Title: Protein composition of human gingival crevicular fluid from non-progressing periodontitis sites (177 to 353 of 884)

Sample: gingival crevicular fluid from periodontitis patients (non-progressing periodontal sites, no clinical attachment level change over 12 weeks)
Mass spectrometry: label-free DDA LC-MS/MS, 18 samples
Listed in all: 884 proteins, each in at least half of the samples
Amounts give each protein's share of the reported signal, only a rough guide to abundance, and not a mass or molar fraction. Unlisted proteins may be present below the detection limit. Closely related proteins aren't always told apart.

177. EEF1A1; 380 ppm
178. MTPN; 360 ppm
179. PRDX5; 350 ppm
180. BPI; 350 ppm
181. CD5L; 350 ppm
182. SPRR2F; 350 ppm
183. TBCA; 340 ppm
184. MUC5B; 340 ppm
185. KLKB1; 330 ppm
186. H1-5; 330 ppm
187. CST4; 320 ppm
188. PYCARD; 320 ppm
189. NHERF1; 310 ppm
190. CAPN1; 310 ppm
191. AZGP1; 310 ppm
192. CBR1; 310 ppm
193. CAPZA1; 310 ppm
194. PEBP1; 300 ppm
195. YWHAE; 290 ppm
196. IGKV3-11; 290 ppm
197. C1QC; 290 ppm
198. ARPC2; 290 ppm
199. TMOD3; 290 ppm
200. TYMP; 290 ppm
201. ARPC1B; 280 ppm
202. SERPINB5; 280 ppm
203. TPM3; 280 ppm
204. CLIC1; 280 ppm
205. PYGL; 280 ppm
206. TMSB4X; 280 ppm
207. ANXA8; 270 ppm
208. MIF; 270 ppm
209. GSR; 270 ppm
210. C6; 260 ppm
211. CHI3L1; 260 ppm
212. HK3; 260 ppm
213. HNRNPA2B1; 260 ppm
214. IGLV3-21; 260 ppm
215. VCP; 260 ppm
216. IGKV2-30; 260 ppm
217. IGHV3-7; 250 ppm
218. CDA; 250 ppm
219. APOA4; 250 ppm
220. C1R; 250 ppm
221. HNRNPC; 250 ppm
222. GLRX; 240 ppm
223. VASP; 240 ppm
224. C7; 230 ppm
225. H1-4; 230 ppm
226. S100A6; 230 ppm
227. HSP90AB1; 220 ppm
228. IGLV1-47; 220 ppm
229. PLBD1; 220 ppm
230. CST1; 220 ppm
231. S100P; 220 ppm
232. IGHV6-1; 220 ppm
233. CSTB; 220 ppm
234. H3-7; 210 ppm
235. EEF1G; 210 ppm
236. COTL1; 210 ppm
237. C1S; 210 ppm
238. FCGR3B; 210 ppm
239. HMGB1; 210 ppm
240. IQGAP1; 200 ppm
241. AKR1B1; 200 ppm
242. HDGF; 200 ppm
243. ALDOC; 200 ppm
244. BLVRB; 200 ppm
245. MACROH2A1; 200 ppm
246. AK2; 190 ppm
247. ARPC3; 190 ppm
248. PSMA6; 190 ppm
249. ACTR3; 190 ppm
250. PSAP; 190 ppm
251. ENSG00000282150; 190 ppm
252. NPC2; 190 ppm
253. DNM2; 190 ppm, found in 16 of 18
254. CTSD; 190 ppm
255. NAMPT; 180 ppm
256. LDHB; 180 ppm
257. APOB; 180 ppm
258. HMGB2; 180 ppm
259. FKBP1A; 180 ppm
260. PSMA1; 180 ppm
261. APOD; 170 ppm
262. VAT1; 170 ppm
263. AKR1A1; 170 ppm
264. MDH1; 170 ppm
265. CAPNS1; 170 ppm
266. IGKV2-24; 170 ppm
267. F12; 170 ppm
268. ANP32A; 160 ppm
269. H2BC20P; 160 ppm
270. PIP; 160 ppm
271. GSS; 160 ppm
272. BST1; 160 ppm
273. A2ML1; 160 ppm
274. ECM1; 160 ppm
275. RNASET2; 160 ppm
276. IGKV4-1; 160 ppm
277. IGHV3-15; 160 ppm
278. AHNAK; 160 ppm
279. RAB11A; 160 ppm
280. RAP1B; 150 ppm
281. SERPING1; 150 ppm
282. DDT; 150 ppm
283. PROS1; 150 ppm
284. ATRN; 150 ppm
285. IGHD; 150 ppm
286. PSMB1; 150 ppm
287. PDIA4; 140 ppm
288. PDCD6IP; 140 ppm
289. CD44; 140 ppm
290. PSMA3; 140 ppm
291. PSMA7; 140 ppm
292. ACTR2; 140 ppm
293. PGLYRP2; 140 ppm
294. C2; 140 ppm
295. TPT1; 140 ppm
296. SPRR2D; 140 ppm
297. DBNL; 140 ppm
298. CRNN; 140 ppm
299. LUM; 140 ppm
300. ARPC5; 140 ppm
301. CTSS; 130 ppm
302. IDH1; 130 ppm
303. TXNL1; 130 ppm
304. PDIA6; 130 ppm
305. IGLV7-46; 130 ppm, found in 17 of 18
306. CHIT1; 130 ppm
307. NIT2; 130 ppm
308. C5; 120 ppm
309. C4BPA; 120 ppm
310. GNS; 120 ppm
311. HPR; 120 ppm
312. GYG1; 120 ppm
313. NCL; 120 ppm
314. ACTC1; 120 ppm
315. PSMA5; 120 ppm
316. CFP; 120 ppm
317. YWHAG; 120 ppm
318. IGLV8-61; 120 ppm
319. CRISP3; 110 ppm
320. CD177; 110 ppm
321. CBX3; 110 ppm
322. HNRNPA1; 110 ppm
323. IGHV1-18; 110 ppm
324. EEF1D; 110 ppm
325. CPN2; 110 ppm
326. IGLV1-51; 110 ppm
327. C8A; 110 ppm
328. ARPC4; 110 ppm
329. S100A2; 110 ppm
330. PLS3; 110 ppm
331. PNP; 110 ppm
332. LYPD3; 110 ppm
333. C8G; 100 ppm
334. SLC4A1; 100 ppm
335. SH3BGRL; 100 ppm
336. SPRR3; 100 ppm
337. MAPRE1; 100 ppm
338. PRDX6; 100 ppm
339. RHOA; 100 ppm
340. TAGLN2; 100 ppm
341. HSP90B1; 100 ppm
342. PDLIM1; 100 ppm
343. IGLV3-10; 100 ppm
344. IGHV1OR15-1; 100 ppm
345. ARG1; 99 ppm
346. NAPRT; 99 ppm
347. DSG3; 98 ppm
348. MYL12B; 98 ppm
349. RNH1; 97 ppm
350. ALDH9A1; 97 ppm
351. IGKV1-5; 97 ppm
352. RAC2; 96 ppm
353. IGHV5-10-1; 96 ppm